**Protein naked cuticle homolog 2 (NKD2), Homo sapiens**

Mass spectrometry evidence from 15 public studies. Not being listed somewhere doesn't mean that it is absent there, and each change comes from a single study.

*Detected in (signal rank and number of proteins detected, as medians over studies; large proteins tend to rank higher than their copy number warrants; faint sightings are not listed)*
urinary bladder	#790 of 1600 (1 study)
TEX cells	#4200 of 6800 (1 study)
liver spheroids	#4000 of 5900 (1 study)
KBM-7 cells	#4800 of 7500 (1 study)

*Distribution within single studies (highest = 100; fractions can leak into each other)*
PEER cells 100, CCRF-HSB-2 cells 81, CCRF-CEM cells 77, KOPN-8 cells 75, down to TANOUE cells 13

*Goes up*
human PaTu-8902 pancreatic cancer cells; 500 nM brequinar (7 days) vs DMSO: 2.1-fold (n=3)
human SW620 colorectal adenocarcinoma cells vs human SW480 colorectal adenocarcinoma cells; SW620 vs SW480 cells: 1.9-fold (n=3)

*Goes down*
human A375 melanoma cells; gemcitabine (20 nM, 24 h) vs untreated: 1.7-fold (n=3)
human PaTu-8902 pancreatic cancer cells; 5 uM brequinar (24 h) vs DMSO: 1.4-fold (n=3)
in vitro differentiated human SGBS adipocytes; 10 µM TBBPS vs DMSO (4 days): quantified only in DMSO 4 days (n=4)
in vitro differentiated human SGBS adipocytes; 10 µM TCBPA vs DMSO (8 days): quantified only in DMSO 8 days (n=4)
in vitro differentiated human SGBS adipocytes; 10 µM TCBPS vs DMSO (8 days): quantified only in DMSO 8 days (n=4)
human SW620 colorectal adenocarcinoma cells expressing HLA-A*03:01; chemotherapy vs DMSO: 1.6-fold (n=3)

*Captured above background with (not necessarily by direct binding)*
anti-FLAG pull-downs from human BT-12 atypical teratoid rhabdoid tumor cells; 3xFLAG-AMBRA1 pull-down vs 3xFLAG alone, both with pevonedistat: quantified only in BT12 AMBRA1 inhibitor (n=5)
streptavidin pull-downs of APEX2-biotinylated proteins from human HEK293T cells; lysosomal APEX2 (LAMP1) vs cytosolic APEX2 (NES): 2.5-fold (n=3)
XO44 probe pull-downs from human MV4-11 cells; 1 µM XO44 probe vs no probe (DMSO only): quantified only in Probe only (n=2)

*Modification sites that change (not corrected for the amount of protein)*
S216 phosphorylation (Q969F2): human BL-2 Burkitt lymphoma cells; 30 min anti-IgM stimulation vs unstimulated, both with DMSO solvent: 2.1-fold higher (n=2)
S394 phosphorylation (Q969F2): human PANC-1 pancreatic carcinoma cells; vvDD-IL2 vaccinia virus infection vs mock: 1.4-fold lower (n=4)